Title: Caenorhabditis elegans dao-2 – Dauer or Aging adult Overexpression [Q86LS4]

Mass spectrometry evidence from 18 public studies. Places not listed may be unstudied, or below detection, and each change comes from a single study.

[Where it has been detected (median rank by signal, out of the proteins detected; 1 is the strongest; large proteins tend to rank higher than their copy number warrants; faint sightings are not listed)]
- embryo; #370 of 1900 (1 study)
- larva; #560 of 3300 (1 study)
- whole body; #730 of 4700 (5 studies, 320 to 2700)
- whole animal; #660 of 3300 (2 studies, 580 to 750)
- L4 larva; #720 of 1700 (1 study)
- dauer larva; #1100 of 3100 (1 study)
- young adult; #2000 of 4900 (3 studies, 530 to 3700)
- whole organism; #2500 of 4700 (2 studies, 2200 to 2700)

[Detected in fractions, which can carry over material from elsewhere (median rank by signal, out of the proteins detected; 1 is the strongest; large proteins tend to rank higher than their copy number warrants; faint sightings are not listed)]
- larva, soluble fraction; #170 of 790 (1 study)

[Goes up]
- adult day 10 vs adult day 5, in single whole adult Caenorhabditis elegans worms: 2.8-fold (n=10)
- L3 larvae (exiting dauer) vs dauer larvae, in whole daf-2(e1370) mutant Caenorhabditis elegans larvae: 4-fold (n=3)

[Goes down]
- UV-B (60 mJ/cm2, 6 h) vs mock treatment, in whole L1 larvae of Caenorhabditis elegans lin-52(n771) mutants: 1.8-fold (n=5)
- cisplatin (300 ug/ml, 6 h) vs untreated, in 1-day-old adult Caenorhabditis elegans wild-type worms: 1.8-fold (n=4)
- cisplatin (300 ug/ml, 6 h) vs untreated, in sek-1 mutants, in 1-day-old adult Caenorhabditis elegans sek-1 mutant worms: 1.4-fold (n=4)